**ADP-ribosylation factor (ARF2) in Candida albicans [Q5AND9]**

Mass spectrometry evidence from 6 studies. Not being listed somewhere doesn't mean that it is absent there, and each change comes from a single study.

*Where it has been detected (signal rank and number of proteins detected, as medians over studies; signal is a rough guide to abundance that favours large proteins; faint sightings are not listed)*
  cultured cells [no. 240 of 3600 (3 studies, 210 to 650)]
  bone marrow-derived macrophages (Mus musculus with Candida albicans) [no. 620 of 9300 (1 study)]

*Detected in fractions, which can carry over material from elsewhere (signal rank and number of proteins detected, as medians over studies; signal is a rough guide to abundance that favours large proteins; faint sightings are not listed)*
  cultured cells, mitochondria [no. 150 of 2000 (1 study)]
  biofilm, extracellular vesicles [no. 73 of 400 (1 study)]